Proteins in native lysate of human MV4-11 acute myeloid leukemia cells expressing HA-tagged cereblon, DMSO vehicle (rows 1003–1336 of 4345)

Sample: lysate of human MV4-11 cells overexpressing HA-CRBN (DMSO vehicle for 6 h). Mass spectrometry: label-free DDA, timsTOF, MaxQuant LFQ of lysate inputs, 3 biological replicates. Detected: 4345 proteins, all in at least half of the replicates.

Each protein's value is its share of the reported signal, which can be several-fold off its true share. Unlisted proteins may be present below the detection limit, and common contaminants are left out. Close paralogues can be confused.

symbol,protein_name,amount (%),found_in
WBP11,WW domain-binding protein 11,0.02,3/3
NDUFA9,"NADH dehydrogenase [ubiquinone] 1 alpha subcomplex subunit 9, mitochondrial",0.02,3/3
VCL,Vinculin,0.02,3/3
UBXN1,UBX domain-containing protein 1,0.02,3/3
DIAPH1,Protein diaphanous homolog 1,0.02,3/3
SCAMP2,Secretory carrier-associated membrane protein 2,0.02,3/3
SNX3,Sorting nexin-3,0.02,3/3
UBQLN4,Ubiquilin-4,0.02,3/3
AP2M1,AP-2 complex subunit mu,0.02,3/3
SUN2,SUN domain-containing protein 2,0.02,3/3
DDX42,ATP-dependent RNA helicase DDX42,0.02,3/3
RBM25,RNA-binding protein 25,0.02,3/3
SMC3,Structural maintenance of chromosomes protein 3,0.02,3/3
NDUFB10,NADH dehydrogenase [ubiquinone] 1 beta subcomplex subunit 10,0.02,3/3
MT-ATP6,ATP synthase F(0) complex subunit a,0.02,3/3
ATP5ME,"ATP synthase F(0) complex subunit e, mitochondrial",0.02,3/3
TUBA4A,Tubulin alpha-4A chain,0.02,3/3
TRMT112,Multifunctional methyltransferase subunit TRM112-like protein,0.02,3/3
SYK,Tyrosine-protein kinase SYK,0.019,3/3
CSTF2T,Cleavage stimulation factor subunit 2 tau variant,0.019,3/3
PNN,Pinin,0.019,3/3
SNRPB2,U2 small nuclear ribonucleoprotein B'',0.019,3/3
DNAJC9,DnaJ homolog subfamily C member 9,0.019,3/3
PPID,Peptidyl-prolyl cis-trans isomerase D,0.019,3/3
UBL5,Ubiquitin-like protein 5,0.019,3/3
LAMTOR5,Ragulator complex protein LAMTOR5,0.019,3/3
FIP1L1,Pre-mRNA 3'-end-processing factor FIP1,0.019,3/3
CHORDC1,Cysteine and histidine-rich domain-containing protein 1,0.019,3/3
ACTR1A,Alpha-centractin,0.019,3/3
RAB27A,Ras-related protein Rab-27A,0.019,3/3
MRPL4,Large ribosomal subunit protein uL4m,0.019,3/3
HP1BP3,Heterochromatin protein 1-binding protein 3,0.019,3/3
S100A10,Protein S100-A10,0.019,3/3
XRN2,5'-3' exoribonuclease 2,0.019,3/3
FXR1,RNA-binding protein FXR1,0.019,3/3
CPT1A,"Carnitine O-palmitoyltransferase 1, liver isoform",0.019,3/3
H2AZ2/H2AZ1,Histone H2A.V,0.019,3/3
SAFB,Scaffold attachment factor B1,0.019,3/3
PBDC1,Protein PBDC1,0.019,3/3
PHF5A,PHD finger-like domain-containing protein 5A,0.019,3/3
CRBN,Protein cereblon,0.019,3/3
HACD3,Very-long-chain (3R)-3-hydroxyacyl-CoA dehydratase 3,0.019,3/3
MAP2K2,Dual specificity mitogen-activated protein kinase kinase 2,0.019,3/3
NAMPT,Nicotinamide phosphoribosyltransferase,0.019,3/3
NUP93,Nuclear pore complex protein Nup93,0.019,3/3
NSF,Vesicle-fusing ATPase,0.019,3/3
MKI67,Proliferation marker protein Ki-67,0.019,3/3
EEF1E1,Eukaryotic translation elongation factor 1 epsilon-1,0.019,3/3
SPART,Spartin,0.019,3/3
NHP2,H/ACA ribonucleoprotein complex subunit 2,0.019,3/3
PPP2R2A,Serine/threonine-protein phosphatase 2A 55 kDa regulatory subunit B alpha isoform,0.019,3/3
CHD4,Chromodomain-helicase-DNA-binding protein 4,0.019,3/3
QARS1,Glutamine--tRNA ligase,0.019,3/3
AAMP,Angio-associated migratory cell protein,0.019,3/3
RTN3,Reticulon-3,0.019,3/3
CAPN1,Calpain-1 catalytic subunit,0.019,3/3
CKS1B,Cyclin-dependent kinases regulatory subunit 1,0.019,3/3
CD81,CD81 antigen,0.019,3/3
TUBB2B/TUBB2A,Tubulin beta-2B chain,0.019,3/3
HSD17B4,Peroxisomal multifunctional enzyme type 2,0.019,3/3
BANF1,Barrier-to-autointegration factor,0.019,3/3
HMOX2,Heme oxygenase 2,0.019,3/3
KPNA4,Importin subunit alpha-3,0.019,3/3
GRWD1,Glutamate-rich WD repeat-containing protein 1,0.019,3/3
SUCLG2,"Succinate--CoA ligase [GDP-forming] subunit beta, mitochondrial",0.018,3/3
HCFC1,Host cell factor 1,0.018,3/3
DLST,"Dihydrolipoyllysine-residue succinyltransferase component of 2-oxoglutarate dehydrogenase complex, mitochondrial",0.018,3/3
SRRT,Serrate RNA effector molecule homolog,0.018,3/3
MACROH2A1,Core histone macro-H2A.1,0.018,3/3
NCLN,BOS complex subunit NCLN,0.018,3/3
DNMT1,DNA (cytosine-5)-methyltransferase 1,0.018,3/3
AGTRAP,Type-1 angiotensin II receptor-associated protein,0.018,3/3
DNAJA2,DnaJ homolog subfamily A member 2,0.018,3/3
HDAC2,Histone deacetylase 2,0.018,3/3
FAH,Fumarylacetoacetase,0.018,3/3
PRPF40A,Pre-mRNA-processing factor 40 homolog A,0.018,3/3
NAPA,Alpha-soluble NSF attachment protein,0.018,3/3
UBE2K,Ubiquitin-conjugating enzyme E2 K,0.018,3/3
SFXN1,Sideroflexin-1,0.018,3/3
MMP14,Matrix metalloproteinase-14,0.018,3/3
METAP1,Methionine aminopeptidase 1,0.018,3/3
ANXA7,Annexin A7,0.018,3/3
CDK2,Cyclin-dependent kinase 2,0.018,3/3
ABCF1,ATP-binding cassette sub-family F member 1,0.018,3/3
PGM2,Phosphopentomutase,0.018,3/3
CLTB,Clathrin light chain B,0.018,3/3
NUP62,Nuclear pore glycoprotein p62,0.018,3/3
PHPT1,14 kDa phosphohistidine phosphatase,0.018,3/3
RNASEH2A,Ribonuclease H2 subunit A,0.018,3/3
AIMP2,Aminoacyl tRNA synthase complex-interacting multifunctional protein 2,0.018,3/3
MRPL23,Large ribosomal subunit protein uL23m,0.018,3/3
MOB3A,MOB kinase activator 3A,0.018,3/3
HSD17B12,Very-long-chain 3-oxoacyl-CoA reductase,0.018,3/3
CTSZ,Cathepsin Z,0.018,3/3
POLR2E,"DNA-directed RNA polymerases I, II, and III subunit RPABC1",0.018,3/3
PAFAH1B2,Platelet-activating factor acetylhydrolase IB subunit alpha2,0.018,3/3
KCNAB2,Voltage-gated potassium channel subunit beta-2,0.018,3/3
RAB39A,Ras-related protein Rab-39A,0.018,3/3
ATP6V1A,V-type proton ATPase catalytic subunit A,0.018,3/3
NOMO2/NOMO3,BOS complex subunit NOMO2,0.018,3/3
SPCS2,Signal peptidase complex subunit 2,0.018,3/3
CYBA,Cytochrome b-245 light chain,0.018,3/3
PSIP1,PC4 and SFRS1-interacting protein,0.018,3/3
PAFAH1B1,Platelet-activating factor acetylhydrolase IB subunit beta,0.018,3/3
SNW1,SNW domain-containing protein 1,0.018,3/3
DCTPP1,dCTP pyrophosphatase 1,0.018,3/3
SUCLG1,"Succinate--CoA ligase [ADP/GDP-forming] subunit alpha, mitochondrial",0.018,3/3
POLDIP3,Polymerase delta-interacting protein 3,0.018,3/3
TIMM50,Mitochondrial import inner membrane translocase subunit TIM50,0.018,3/3
PPP4R3A,Serine/threonine-protein phosphatase 4 regulatory subunit 3A,0.018,3/3
SNRNP200,U5 small nuclear ribonucleoprotein 200 kDa helicase,0.018,3/3
SRP68,Signal recognition particle subunit SRP68,0.018,3/3
GCN1,Stalled ribosome sensor GCN1,0.018,3/3
VAV1,Proto-oncogene vav,0.018,3/3
PQBP1,Polyglutamine-binding protein 1,0.018,3/3
CSTF2,Cleavage stimulation factor subunit 2,0.018,3/3
U2SURP,U2 snRNP-associated SURP motif-containing protein,0.018,3/3
ADSL,Adenylosuccinate lyase,0.018,3/3
HLA-C,"HLA class I histocompatibility antigen, C alpha chain",0.017,3/3
BZW1,eIF5-mimic protein 2,0.017,3/3
SMU1,WD40 repeat-containing protein SMU1,0.017,3/3
DLGAP1,Disks large-associated protein 1,0.017,3/3
LYPLA1,Acyl-protein thioesterase 1,0.017,3/3
PFDN6,Prefoldin subunit 6,0.017,3/3
WAS,Actin nucleation-promoting factor WAS,0.017,3/3
HYPK,Huntingtin-interacting protein K,0.017,3/3
ATP6V1E1,V-type proton ATPase subunit E 1,0.017,3/3
TXN2,"Thioredoxin, mitochondrial",0.017,3/3
TOMM34,Mitochondrial import receptor subunit TOM34,0.017,3/3
TMCO1,Calcium load-activated calcium channel,0.017,3/3
ZNF326,DBIRD complex subunit ZNF326,0.017,3/3
ARMC6,Armadillo repeat-containing protein 6,0.017,3/3
DKC1,H/ACA ribonucleoprotein complex subunit DKC1,0.017,3/3
NUDT1,Oxidized purine nucleoside triphosphate hydrolase,0.017,3/3
USP5,Ubiquitin carboxyl-terminal hydrolase 5,0.017,3/3
ADISSP,Adipose-secreted signaling protein,0.017,3/3
LAMP2,Lysosome-associated membrane glycoprotein 2,0.017,3/3
MFAP1,Microfibrillar-associated protein 1,0.017,3/3
PRRC2C,Protein PRRC2C,0.017,3/3
ARHGAP45,Rho GTPase-activating protein 45,0.017,3/3
UBE2V1,Ubiquitin-conjugating enzyme E2 variant 1,0.017,3/3
SMNDC1,Survival of motor neuron-related-splicing factor 30,0.017,3/3
IDH3B,"Isocitrate dehydrogenase [NAD] subunit beta, mitochondrial",0.017,3/3
PDHA1,"Pyruvate dehydrogenase E1 component subunit alpha, somatic form, mitochondrial",0.017,3/3
USP39,Ubiquitin carboxyl-terminal hydrolase 39,0.017,3/3
DYNC1I2,Cytoplasmic dynein 1 intermediate chain 2,0.017,3/3
PFAS,Phosphoribosylformylglycinamidine synthase,0.017,3/3
RBX1,E3 ubiquitin-protein ligase RBX1,0.017,3/3
HK1,Hexokinase-1,0.017,3/3
MRPL41,Large ribosomal subunit protein mL41,0.017,3/3
DHPS,Deoxyhypusine synthase,0.017,3/3
PLRG1,Pleiotropic regulator 1,0.017,3/3
PIN4,Peptidyl-prolyl cis-trans isomerase NIMA-interacting 4,0.017,3/3
TOMM70,Mitochondrial import receptor subunit TOM70,0.017,3/3
DYNLL2,"Dynein light chain 2, cytoplasmic",0.017,3/3
METAP2,Methionine aminopeptidase 2,0.017,3/3
PRPF3,U4/U6 small nuclear ribonucleoprotein Prp3,0.017,3/3
HUWE1,E3 ubiquitin-protein ligase HUWE1,0.017,3/3
CHCHD3,MICOS complex subunit MIC19,0.017,3/3
GTF2I,General transcription factor II-I,0.017,3/3
PIK3AP1,Phosphoinositide 3-kinase adapter protein 1,0.017,3/3
AP2A1,AP-2 complex subunit alpha-1,0.017,3/3
NDUFA13,NADH dehydrogenase [ubiquinone] 1 alpha subcomplex subunit 13,0.017,3/3
RNASEH2C,Ribonuclease H2 subunit C,0.017,3/3
ARF6,ADP-ribosylation factor 6,0.017,3/3
ACO2,"Aconitate hydratase, mitochondrial",0.017,3/3
NANS,N-acetylneuraminate-9-phosphate synthase,0.017,3/3
CDC5L,Cell division cycle 5-like protein,0.017,3/3
SRPRB,Signal recognition particle receptor subunit beta,0.017,3/3
SARS1,"Serine--tRNA ligase, cytoplasmic",0.017,3/3
TOR1AIP1,Torsin-1A-interacting protein 1,0.017,3/3
SOD2,"Superoxide dismutase [Mn], mitochondrial",0.017,3/3
PREP,Prolyl endopeptidase,0.017,3/3
ADRM1,Proteasomal ubiquitin receptor ADRM1,0.017,3/3
ADAR,Double-stranded RNA-specific adenosine deaminase,0.017,3/3
TOP2A,DNA topoisomerase 2-alpha,0.017,3/3
NDUFA5,NADH dehydrogenase [ubiquinone] 1 alpha subcomplex subunit 5,0.017,3/3
PTBP3,Polypyrimidine tract-binding protein 3,0.017,3/3
TRMT10C,tRNA methyltransferase 10 homolog C,0.017,3/3
PPP6C,Serine/threonine-protein phosphatase 6 catalytic subunit,0.017,3/3
IQGAP1,Ras GTPase-activating-like protein IQGAP1,0.017,3/3
EMG1,Ribosomal RNA small subunit methyltransferase NEP1,0.017,3/3
SLC2A1,"Solute carrier family 2, facilitated glucose transporter member 1",0.017,3/3
TXNRD1,"Thioredoxin reductase 1, cytoplasmic",0.016,3/3
WDR82,WD repeat-containing protein 82,0.016,3/3
CBX1,Chromobox protein homolog 1,0.016,3/3
ADGRE5,Adhesion G protein-coupled receptor E5,0.016,3/3
CHTOP,Chromatin target of PRMT1 protein,0.016,3/3
ANXA4,Annexin A4,0.016,3/3
WDR77,Methylosome protein WDR77,0.016,3/3
ARFGAP2,ADP-ribosylation factor GTPase-activating protein 2,0.016,3/3
FIS1,Mitochondrial fission 1 protein,0.016,3/3
LUC7L3,Luc7-like protein 3,0.016,3/3
TFG,Protein TFG,0.016,3/3
ZC3HAV1,Zinc finger CCCH-type antiviral protein 1,0.016,3/3
PLPBP,Pyridoxal phosphate homeostasis protein,0.016,3/3
MBNL1,Muscleblind-like protein 1,0.016,3/3
PITPNB,Phosphatidylinositol transfer protein beta isoform,0.016,3/3
CPNE1,Copine-1,0.016,3/3
HSD17B11,Estradiol 17-beta-dehydrogenase 11,0.016,3/3
PLAA,Phospholipase A-2-activating protein,0.016,3/3
NUP210,Nuclear pore membrane glycoprotein 210,0.016,3/3
MPDU1,Mannose-P-dolichol utilization defect 1 protein,0.016,3/3
LSP1,Lymphocyte-specific protein 1,0.016,3/3
CHMP4A,Charged multivesicular body protein 4a,0.016,3/3
NDUFAB1,"Acyl carrier protein, mitochondrial",0.016,3/3
SRP54,Signal recognition particle subunit SRP54,0.016,3/3
NAA15,"N-alpha-acetyltransferase 15, NatA auxiliary subunit",0.016,3/3
GRHPR,Glyoxylate reductase/hydroxypyruvate reductase,0.016,3/3
DCPS,m7GpppX diphosphatase,0.016,3/3
DDX19A,ATP-dependent RNA helicase DDX19A,0.016,3/3
UCK2,Uridine-cytidine kinase 2,0.016,3/3
TRA2A,Transformer-2 protein homolog alpha,0.016,3/3
NUDCD1,NudC domain-containing protein 1,0.016,3/3
DNPH1,5-hydroxymethyl-dUMP N-hydrolase,0.016,3/3
WBP2,WW domain-binding protein 2,0.016,3/3
NCAPD2,Condensin complex subunit 1,0.016,3/3
LRRFIP1,Leucine-rich repeat flightless-interacting protein 1,0.016,3/3
SUGT1,Protein SGT1 homolog,0.016,3/3
TCERG1,Transcription elongation regulator 1,0.016,3/3
NUBP2,Cytosolic Fe-S cluster assembly factor NUBP2,0.016,3/3
ARAP1,"Arf-GAP with Rho-GAP domain, ANK repeat and PH domain-containing protein 1",0.016,2/3
ADH5,Alcohol dehydrogenase class-3,0.016,3/3
RPS6KA1,Ribosomal protein S6 kinase alpha-1,0.016,3/3
BCCIP,BRCA2 and CDKN1A-interacting protein,0.016,3/3
STK4,Serine/threonine-protein kinase 4,0.016,3/3
LGALS9,Galectin-9,0.016,3/3
ABHD10,"Palmitoyl-protein thioesterase ABHD10, mitochondrial",0.016,3/3
VPS29,Vacuolar protein sorting-associated protein 29,0.016,3/3
RRP12,RRP12-like protein,0.016,3/3
CSK,Tyrosine-protein kinase CSK,0.016,3/3
NUMA1,Nuclear mitotic apparatus protein 1,0.016,3/3
DCTN2,Dynactin subunit 2,0.016,3/3
CUL2,Cullin-2,0.016,3/3
CAB39,Calcium-binding protein 39,0.016,3/3
BTK,Tyrosine-protein kinase BTK,0.016,3/3
BYSL,Bystin,0.016,3/3
LSM12,Protein LSM12,0.016,3/3
SMPD4,Sphingomyelin phosphodiesterase 4,0.016,3/3
RANBP2,E3 SUMO-protein ligase RanBP2,0.016,3/3
IFI30,Gamma-interferon-inducible lysosomal thiol reductase,0.016,3/3
ACADVL,"Very long-chain specific acyl-CoA dehydrogenase, mitochondrial",0.016,3/3
TK1,"Thymidine kinase, cytosolic",0.016,3/3
SH3GL1,Endophilin-A2,0.016,3/3
CALCOCO2,Calcium-binding and coiled-coil domain-containing protein 2,0.016,3/3
IKZF1,DNA-binding protein Ikaros,0.016,3/3
SUPT5H,Transcription elongation factor SPT5,0.016,3/3
LYAR,Cell growth-regulating nucleolar protein,0.016,3/3
PRMT5,Protein arginine N-methyltransferase 5,0.016,3/3
RFC2,Replication factor C subunit 2,0.016,3/3
MRPL14,Large ribosomal subunit protein uL14m,0.015,3/3
GLRX,Glutaredoxin-1,0.015,3/3
GAMT,Guanidinoacetate N-methyltransferase,0.015,3/3
DUSP3,Dual specificity protein phosphatase 3,0.015,3/3
MANF,Mesencephalic astrocyte-derived neurotrophic factor,0.015,3/3
PRPF6,Pre-mRNA-processing factor 6,0.015,3/3
NAT10,RNA cytidine acetyltransferase,0.015,3/3
YTHDF2,YTH domain-containing family protein 2,0.015,3/3
PFDN4,Prefoldin subunit 4,0.015,3/3
PPA2,"Inorganic pyrophosphatase 2, mitochondrial",0.015,3/3
YLPM1,YLP motif-containing protein 1,0.015,3/3
SON,Protein SON,0.015,3/3
GLG1,Golgi apparatus protein 1,0.015,3/3
RNASET2,Ribonuclease T2,0.015,3/3
AP1M1,AP-1 complex subunit mu-1,0.015,3/3
NDUFB11,"NADH dehydrogenase [ubiquinone] 1 beta subcomplex subunit 11, mitochondrial",0.015,3/3
REEP5,Receptor expression-enhancing protein 5,0.015,3/3
PRRC1,Protein PRRC1,0.015,3/3
UQCRQ,Cytochrome b-c1 complex subunit 8,0.015,3/3
GIGYF2,GRB10-interacting GYF protein 2,0.015,3/3
NFYA,Nuclear transcription factor Y subunit alpha,0.015,3/3
ACSL1,Long-chain-fatty-acid--CoA ligase 1,0.015,3/3
LRRC47,Leucine-rich repeat-containing protein 47,0.015,3/3
ZPR1,Zinc finger protein ZPR1,0.015,3/3
ATP5MK,"ATP synthase F(0) complex subunit k, mitochondrial",0.015,3/3
JPT1,Jupiter microtubule associated homolog 1,0.015,3/3
PSMD9,26S proteasome non-ATPase regulatory subunit 9,0.015,3/3
NPM3,Nucleoplasmin-3,0.015,3/3
RPS27L,Ribosomal protein eS27-like,0.015,2/3
DYNLT1,Dynein light chain Tctex-type 1,0.015,3/3
ALDH18A1,Delta-1-pyrroline-5-carboxylate synthase,0.015,3/3
IGF2BP2,Insulin-like growth factor 2 mRNA-binding protein 2,0.015,3/3
SDF2L1,Stromal cell-derived factor 2-like protein 1,0.015,3/3
PCNP,PEST proteolytic signal-containing nuclear protein,0.015,3/3
WDR5,WD repeat-containing protein 5,0.015,3/3
DPY30,Protein dpy-30 homolog,0.015,3/3
LSM6,U6 snRNA-associated Sm-like protein LSm6,0.015,3/3
TUBG1/TUBG2,Tubulin gamma-1 chain,0.015,3/3
PITX1,Pituitary homeobox 1,0.015,3/3
TM9SF3,Transmembrane 9 superfamily member 3,0.015,3/3
CISD2,CDGSH iron-sulfur domain-containing protein 2,0.015,3/3
ACADM,"Medium-chain specific acyl-CoA dehydrogenase, mitochondrial",0.015,3/3
NAGA,Alpha-N-acetylgalactosaminidase,0.015,3/3
PLEC,Plectin,0.015,3/3
EDC4,Enhancer of mRNA-decapping protein 4,0.015,3/3
UNC45A,Protein unc-45 homolog A,0.015,3/3
PPP1CC,Serine/threonine-protein phosphatase PP1-gamma catalytic subunit,0.015,3/3
USP14,Ubiquitin carboxyl-terminal hydrolase 14,0.015,3/3
TP53,Cellular tumor antigen p53,0.015,3/3
MAPRE2,Microtubule-associated protein RP/EB family member 2,0.015,3/3
SAMHD1,Deoxynucleoside triphosphate triphosphohydrolase SAMHD1,0.015,3/3
NQO1,NAD(P)H dehydrogenase [quinone] 1,0.015,3/3
LBR,Delta(14)-sterol reductase LBR,0.015,3/3
LYPLA2,Acyl-protein thioesterase 2,0.015,3/3
HDGFL2,Hepatoma-derived growth factor-related protein 2,0.015,3/3
AP2B1,AP-2 complex subunit beta,0.015,3/3
TMX3,Protein disulfide-isomerase TMX3,0.015,3/3
RRBP1,Ribosome-binding protein 1,0.015,3/3
LARP4B,La-related protein 4B,0.015,3/3
FAM107B,Protein FAM107B,0.014,3/3
SDCBP,Syntenin-1,0.014,3/3
PDLIM7,PDZ and LIM domain protein 7,0.014,3/3
TPP2,Tripeptidyl-peptidase 2,0.014,3/3
SMN1,Survival motor neuron protein,0.014,3/3
TXLNA,Alpha-taxilin,0.014,3/3
DYNC1H1,Cytoplasmic dynein 1 heavy chain 1,0.014,3/3
TMA16,Translation machinery-associated protein 16,0.014,3/3
EPS15L1,Epidermal growth factor receptor substrate 15-like 1,0.014,3/3
PACSIN2,Protein kinase C and casein kinase substrate in neurons protein 2,0.014,3/3
TMEM70,"Transmembrane protein 70, mitochondrial",0.014,3/3
SH3KBP1,SH3 domain-containing kinase-binding protein 1,0.014,3/3
KDM1A,Lysine-specific histone demethylase 1A,0.014,3/3
SERPINB8,Serpin B8,0.014,3/3
SRP72,Signal recognition particle subunit SRP72,0.014,3/3
NUP98,Nuclear pore complex protein Nup98-Nup96,0.014,3/3
NUP43,Nucleoporin Nup43,0.014,3/3
PTPN1,Tyrosine-protein phosphatase non-receptor type 1,0.014,3/3
CRKL,Crk-like protein,0.014,3/3
PPP6R3,Serine/threonine-protein phosphatase 6 regulatory subunit 3,0.014,3/3
AGPS,"Alkyldihydroxyacetonephosphate synthase, peroxisomal",0.014,3/3
ARL8A,ADP-ribosylation factor-like protein 8A,0.014,3/3
DERL1,Derlin-1,0.014,3/3
DNM1L,Dynamin-1-like protein,0.014,3/3
RPS4Y1,"Small ribosomal subunit protein eS4, Y isoform 1",0.014,3/3